## Isoform of P60705, Protein Apobec3b (Apobec3b), Rattus norvegicus

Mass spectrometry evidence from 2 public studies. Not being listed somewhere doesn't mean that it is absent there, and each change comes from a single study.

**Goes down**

3 days of differentiation vs undifferentiated myoblasts, in membrane-enriched fraction of rat L6 myoblast cell line differentiated into myotubes: 1.6× (n=3)
7-day myotubes vs undifferentiated myoblasts, in membrane-enriched fraction of rat L6 myoblast cell line differentiated into myotubes: 2× (n=3)

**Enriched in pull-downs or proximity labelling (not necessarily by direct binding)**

UV crosslinked vs non-crosslinked, phenylephrine-treated cells, in RNA-interactome-capture pull-downs from cultured neonatal rat cardiomyocytes: 12× (n=2)